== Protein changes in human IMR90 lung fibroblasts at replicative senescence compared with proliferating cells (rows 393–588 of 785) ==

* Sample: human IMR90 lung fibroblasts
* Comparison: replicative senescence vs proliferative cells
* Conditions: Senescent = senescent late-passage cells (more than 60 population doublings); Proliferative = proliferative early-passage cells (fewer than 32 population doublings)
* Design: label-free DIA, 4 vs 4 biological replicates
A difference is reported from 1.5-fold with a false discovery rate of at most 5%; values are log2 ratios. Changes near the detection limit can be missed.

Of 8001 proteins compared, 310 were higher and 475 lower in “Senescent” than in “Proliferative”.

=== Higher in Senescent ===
CD82 (CD82 antigen) [P27701]: +0.7; IGFBP4 (Insulin-like growth factor-binding protein 4) [P22692]: +0.7; TANGO2 (Transport and Golgi organization protein 2 homolog) [Q6ICL3]: +0.7; PARP10 (Protein mono-ADP-ribosyltransferase PARP10) [Q53GL7]: +0.7; JAM2 (Junctional adhesion molecule B) [P57087]: +0.7; NOTCH3 (Neurogenic locus notch homolog protein 3) [Q9UM47]: +0.7; FAM3A (Protein FAM3A) [P98173]: +0.7; ALDH6A1 (Methylmalonate-semialdehyde/malonate-semialdehyde dehydrogenase [acylating], mitochondrial) [Q02252]: +0.7; CPQ (Carboxypeptidase Q) [Q9Y646]: +0.7; SPR (Sepiapterin reductase) [P35270]: +0.7; BNIP3 (BCL2/adenovirus E1B 19 kDa protein-interacting protein 3) [Q12983]: +0.7; SELENOM (Selenoprotein M) [Q8WWX9]: +0.7; EPS8L2 (Epidermal growth factor receptor kinase substrate 8-like protein 2) [Q9H6S3]: +0.7; FDXR (NADPH:adrenodoxin oxidoreductase, mitochondrial) [P22570]: +0.7; ABHD6 (Monoacylglycerol lipase ABHD6) [Q9BV23]: +0.7; DOK1 (Docking protein 1) [Q99704]: +0.7; CMBL (Carboxymethylenebutenolidase homolog) [Q96DG6]: +0.7; ACSF2 (Medium-chain acyl-CoA ligase ACSF2, mitochondrial) [Q96CM8]: +0.7; EVI5L (EVI5-like protein) [Q96CN4]: +0.7; TMEM35B (Transmembrane protein 35B) [Q8NCS4]: +0.7; TOX2 (TOX high mobility group box family member 2) [Q96NM4]: +0.7; TMEM62 (Transmembrane protein 62) [Q0P6H9]: +0.7; SELENBP1 (Methanethiol oxidase) [Q13228]: +0.7; MRPL57 (Large ribosomal subunit protein mL63) [Q9BQC6]: +0.7.
RIDA (2-iminobutanoate/2-iminopropanoate deaminase) [P52758]: +0.7; SIAE (Sialate O-acetylesterase) [Q9HAT2]: +0.7; DKK3 (Dickkopf-related protein 3) [Q9UBP4]: +0.7; STX1B (Syntaxin-1B) [P61266]: +0.7; CARD6 (Caspase recruitment domain-containing protein 6) [Q9BX69]: +0.7; SHC3 (SHC-transforming protein 3) [Q92529]: +0.7; SPON2 (Spondin-2) [Q9BUD6]: +0.7; HMGCL (Hydroxymethylglutaryl-CoA lyase, mitochondrial) [P35914]: +0.7; SYNGR2 (Synaptogyrin-2) [O43760]: +0.7; PDCD4 (Programmed cell death protein 4) [Q53EL6]: +0.7; RGS20 (Regulator of G-protein signaling 20) [O76081]: +0.7; CCBE1 (Collagen and calcium-binding EGF domain-containing protein 1) [Q6UXH8]: +0.7; GALNT5 (Polypeptide N-acetylgalactosaminyltransferase 5) [Q7Z7M9]: +0.7; EHHADH (Peroxisomal bifunctional enzyme) [Q08426]: +0.7; SLC17A5 (Sialin) [Q9NRA2]: +0.7; CYB5A (Cytochrome b5) [P00167]: +0.7; RNF146 (E3 ubiquitin-protein ligase RNF146) [Q9NTX7]: +0.6; ERG28 (Ergosterol biosynthetic protein 28 homolog) [Q9UKR5]: +0.6; ST6GALNAC4 (Alpha-N-acetyl-neuraminyl-2,3-beta-galactosyl-1,3-N-acetyl-galactosaminide alpha-2,6-sialyltransferase) [Q9H4F1]: +0.6; MVP (Major vault protein) [Q14764]: +0.6; NR3C2 (Mineralocorticoid receptor) [P08235]: +0.6; GSTK1 (Glutathione S-transferase kappa 1) [Q9Y2Q3]: +0.6; ASAH1 (Acid ceramidase) [Q13510]: +0.6; PMM1 (Phosphomannomutase 1) [Q92871]: +0.6.
TIGAR (Fructose-2,6-bisphosphatase TIGAR) [Q9NQ88]: +0.6; CCDC80 (Coiled-coil domain-containing protein 80) [Q76M96]: +0.6; GPAT3 (Glycerol-3-phosphate acyltransferase 3) [Q53EU6]: +0.6; BCAT2 (Branched-chain-amino-acid aminotransferase, mitochondrial) [O15382]: +0.6; CORO2B (Coronin-2B) [Q9UQ03]: +0.6; SAT2 (Thialysine N-epsilon-acetyltransferase) [Q96F10]: +0.6; GPD1L (Glycerol-3-phosphate dehydrogenase 1-like protein) [Q8N335]: +0.6; NES (Nestin) [P48681]: +0.6; C1GALT1 (Glycoprotein-N-acetylgalactosamine 3-beta-galactosyltransferase 1) [Q9NS00]: +0.6; TST (Thiosulfate sulfurtransferase) [Q16762]: +0.6; TP53I3 (Quinone oxidoreductase PIG3) [Q53FA7]: +0.6; NLRP10 (NACHT, LRR and PYD domains-containing protein 10) [Q86W26]: +0.6; ITGA7 (Integrin alpha-7) [Q13683]: +0.6; CCDC90B (Coiled-coil domain-containing protein 90B, mitochondrial) [Q9GZT6]: +0.6; DHRS11 (Dehydrogenase/reductase SDR family member 11) [Q6UWP2]: +0.6; DHRS1 (Dehydrogenase/reductase SDR family member 1) [Q96LJ7]: +0.6; FAS (Tumor necrosis factor receptor superfamily member 6) [P25445]: +0.6; AGRN (Agrin) [O00468]: +0.6; HSPB8 (Heat shock protein beta-8) [Q9UJY1]: +0.6; MTARC2 (Mitochondrial amidoxime reducing component 2) [Q969Z3]: +0.6; UBE2L6 (Ubiquitin/ISG15-conjugating enzyme E2 L6) [O14933]: +0.6; HAUS7 (HAUS augmin-like complex subunit 7) [Q99871]: +0.6; COL8A1 (Collagen alpha-1(VIII) chain) [P27658]: +0.6; ACYP2 (Acylphosphatase-2) [P14621]: +0.6.
MMAA (Methylmalonic aciduria type A protein, mitochondrial) [Q8IVH4]: +0.6; ATOX1 (Copper transport protein ATOX1) [O00244]: +0.6; IPP (Actin-binding protein IPP) [Q9Y573]: +0.6; BAG2 (BAG family molecular chaperone regulator 2) [O95816]: +0.6; COX6B1 (Cytochrome c oxidase subunit 6B1) [P14854]: +0.6; PSEN2 (Presenilin-2) [P49810]: +0.6; S100A16 (Protein S100-A16) [Q96FQ6]: +0.6; FN1 (Fibronectin) [P02751]: +0.6; KCNN2 (Potassium calcium-activated channel subfamily N member 2) [A0A3F2YNY5]: +0.6; TSKU (Tsukushi) [Q8WUA8]: +0.6; CARS2 (Probable cysteine--tRNA ligase, mitochondrial) [Q9HA77]: +0.6; EDIL3 (EGF-like repeat and discoidin I-like domain-containing protein 3) [O43854]: +0.6; COL18A1 (Collagen alpha-1(XVIII) chain) [P39060]: +0.6; AMPH (Amphiphysin) [P49418]: +0.6; PAK1 (Serine/threonine-protein kinase PAK 1) [Q13153]: +0.6; CBS (Cystathionine beta-synthase) [P35520]: +0.6; ETFDH (Electron transfer flavoprotein-ubiquinone oxidoreductase, mitochondrial) [Q16134]: +0.6; FTL (Ferritin light chain) [P02792]: +0.6; TUSC2 (Tumor suppressor candidate 2) [O75896]: +0.6; TBCEL (Tubulin-specific chaperone cofactor E-like protein) [Q5QJ74]: +0.6; MCEE (Methylmalonyl-CoA epimerase, mitochondrial) [Q96PE7]: +0.6; BTBD10 (BTB/POZ domain-containing protein 10) [Q9BSF8]: +0.6; PLOD2 (Procollagen-lysine,2-oxoglutarate 5-dioxygenase 2) [O00469]: +0.6; REEP2 (Receptor expression-enhancing protein 2) [Q9BRK0]: +0.6.
RAB30 (Ras-related protein Rab-30) [Q15771]: +0.6; PLEKHA1 (Pleckstrin homology domain-containing family A member 1) [Q9HB21]: +0.6.

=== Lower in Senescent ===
SYTL4 (Synaptotagmin-like protein 4) [Q96C24]: -0.9; RAD51 (DNA repair protein RAD51 homolog 1) [Q06609]: -0.9; WDHD1 (WD repeat and HMG-box DNA-binding protein 1) [O75717]: -0.9; PRIM2 (DNA primase large subunit) [P49643]: -0.9; AURKA (Aurora kinase A) [O14965]: -0.9; SULF1 (Extracellular sulfatase Sulf-1) [Q8IWU6]: -0.9; MCM6 (DNA replication licensing factor MCM6) [Q14566]: -0.9; ZWINT (Outer kinetochore KNL1 complex subunit ZWINT) [O95229]: -0.9; H1-0 (Histone H1.0) [P07305]: -0.9; NUF2 (Kinetochore protein Nuf2) [Q9BZD4]: -0.9; PATZ1 (POZ-, AT hook-, and zinc finger-containing protein 1) [Q9HBE1]: -0.9; CENPI (Centromere protein I) [Q92674]: -0.9; SLC6A9 (Sodium- and chloride-dependent glycine transporter 1) [P48067]: -0.9; AMMECR1 (Nuclear protein AMMECR1) [Q9Y4X0]: -0.9; GHDC (GH3 domain-containing protein) [Q8N2G8]: -0.9; CHEK1 (Serine/threonine-protein kinase Chk1) [O14757]: -0.9; PMF1 (Polyamine-modulated factor 1) [Q6P1K2]: -0.9; KDM2B (Lysine-specific demethylase 2B) [Q8NHM5]: -0.9; SUSD6 (Sushi domain-containing protein 6) [Q92537]: -0.9; CCDC8 (Coiled-coil domain-containing protein 8) [Q9H0W5]: -0.9; CLK1 (Dual specificity protein kinase CLK1) [P49759]: -0.9; GINS3 (DNA replication complex GINS protein PSF3) [Q9BRX5]: -0.9.
PHLDB2 (Pleckstrin homology-like domain family B member 2) [Q86SQ0]: -0.9; MCM5 (DNA replication licensing factor MCM5) [P33992]: -0.9; CDK1 (Cyclin-dependent kinase 1) [P06493]: -0.9; IFRD1 (Interferon-related developmental regulator 1) [O00458]: -0.9; FIGNL1 (Fidgetin-like protein 1) [Q6PIW4]: -0.9; CENPM (Centromere protein M) [Q9NSP4]: -0.9; RIF1 (Telomere-associated protein RIF1) [Q5UIP0]: -0.9; CENPF (Centromere protein F) [P49454]: -0.9; H1-1 (Histone H1.1) [Q02539]: -0.9; LIN54 (Protein lin-54 homolog) [Q6MZP7]: -0.9; GINS1 (DNA replication complex GINS protein PSF1) [Q14691]: -0.9; DUSP11 (RNA/RNP complex-1-interacting phosphatase) [O75319]: -0.9; DSN1 (Kinetochore-associated protein DSN1 homolog) [Q9H410]: -0.9; SEMA5A (Semaphorin-5A) [Q13591]: -0.9; KANSL2 (KAT8 regulatory NSL complex subunit 2) [Q9H9L4]: -0.9; FANCI (Fanconi anemia group I protein) [Q9NVI1]: -0.9; SPDL1 (Protein Spindly) [Q96EA4]: -0.9; KIF15 (Kinesin-like protein KIF15) [Q9NS87]: -0.9; H1-10 (Histone H1.10) [Q92522]: -0.9; BUB1 (Mitotic checkpoint serine/threonine-protein kinase BUB1) [O43683]: -0.9; SMC4 (Structural maintenance of chromosomes protein 4) [Q9NTJ3]: -0.9; RACGAP1 (Rac GTPase-activating protein 1) [Q9H0H5]: -0.9.
NDC80 (Kinetochore protein NDC80 homolog) [O14777]: -0.9; ZNF768 (Zinc finger protein 768) [Q9H5H4]: -0.9; CBX5 (Chromobox protein homolog 5) [P45973]: -0.8; NCAPG (Condensin complex subunit 3) [Q9BPX3]: -0.8; PRIM1 (DNA primase small subunit) [P49642]: -0.8; ITPK1 (Inositol-tetrakisphosphate 1-kinase) [Q13572]: -0.8; SETMAR (Histone-lysine N-methyltransferase SETMAR) [Q53H47]: -0.8; DNMT3A (DNA (cytosine-5)-methyltransferase 3A) [Q9Y6K1]: -0.8; GAS2L3 (GAS2-like protein 3) [Q86XJ1]: -0.8; RHOBTB3 (Rho-related BTB domain-containing protein 3) [O94955]: -0.8; EME1 (Structure-specific endonuclease subunit EME1) [Q96AY2]: -0.8; LIG1 (DNA ligase 1) [P18858]: -0.8; CDCA7L (Cell division cycle-associated 7-like protein) [Q96GN5]: -0.8; SMARCD3 (SWI/SNF-related matrix-associated actin-dependent regulator of chromatin subfamily D member 3) [Q6STE5]: -0.8; GLI3 (Transcriptional activator GLI3) [P10071]: -0.8; ARRB2 (Beta-arrestin-2) [P32121]: -0.8; SPAG5 (Sperm-associated antigen 5) [Q96R06]: -0.8; PXK (PX domain-containing protein kinase-like protein) [Q7Z7A4]: -0.8; KCNE4 (Potassium voltage-gated channel subfamily E member 4) [Q8WWG9]: -0.8; INO80C (INO80 complex subunit C) [Q6PI98]: -0.8; ETS1 (Protein C-ets-1) [P14921]: -0.8; RAD18 (E3 ubiquitin-protein ligase RAD18) [Q9NS91]: -0.8.
NSMCE4A (Non-structural maintenance of chromosomes element 4 homolog A) [Q9NXX6]: -0.8; SAMD1 (Sterile alpha motif domain-containing protein 1) [Q6SPF0]: -0.8; SSBP3 (Single-stranded DNA-binding protein 3) [Q9BWW4]: -0.8; QSER1 (Glutamine and serine-rich protein 1) [Q2KHR3]: -0.8; HIRIP3 (HIRA-interacting protein 3) [Q9BW71]: -0.8; RB1 (Retinoblastoma-associated protein) [P06400]: -0.8; TIMELESS (Protein timeless homolog) [Q9UNS1]: -0.8; LIN9 (Protein lin-9 homolog) [Q5TKA1]: -0.8; TMPO (Lamina-associated polypeptide 2, isoform alpha) [P42166]: -0.8; OAS3 (2'-5'-oligoadenylate synthase 3) [Q9Y6K5]: -0.8; NLK (Serine/threonine-protein kinase NLK) [Q9UBE8]: -0.8; LENG1 (Leukocyte receptor cluster member 1) [Q96BZ8]: -0.8; NCAPH (Condensin complex subunit 2) [Q15003]: -0.8; CENPE (Centromere-associated protein E) [Q02224]: -0.8; ADAT3 (Probable inactive tRNA-specific adenosine deaminase-like protein 3) [Q96EY9]: -0.8; KIF23 (Kinesin-like protein) [A0A7I2V5Y5]: -0.8; PIAS1 (E3 SUMO-protein ligase PIAS1) [O75925]: -0.8; MAD2L2 (Mitotic spindle assembly checkpoint protein MAD2B) [Q9UI95]: -0.8; NCAPD2 (Condensin complex subunit 1) [Q15021]: -0.8; POLE3 (DNA polymerase epsilon subunit 3) [Q9NRF9]: -0.8; POSTN (Periostin) [Q15063]: -0.8; KIF20B (Kinesin-like protein KIF20B) [Q96Q89]: -0.8.
DLGAP5 (Disks large-associated protein 5) [Q15398]: -0.8; GEN1 (Flap endonuclease GEN homolog 1) [Q17RS7]: -0.8; IVNS1ABP (Influenza virus NS1A-binding protein) [Q9Y6Y0]: -0.8; SMC2 (Structural maintenance of chromosomes protein 2) [O95347]: -0.8; CENPT (Centromere protein T) [Q96BT3]: -0.8; GSE1 (Genetic suppressor element 1) [Q14687]: -0.8; ZBTB10 (Zinc finger and BTB domain-containing protein 10) [Q96DT7]: -0.8; SUZ12 (Polycomb protein SUZ12) [Q15022]: -0.8; GPATCH11 (G patch domain-containing protein 11) [Q8N954]: -0.8; POP5 (Ribonuclease P/MRP protein subunit POP5) [Q969H6]: -0.8.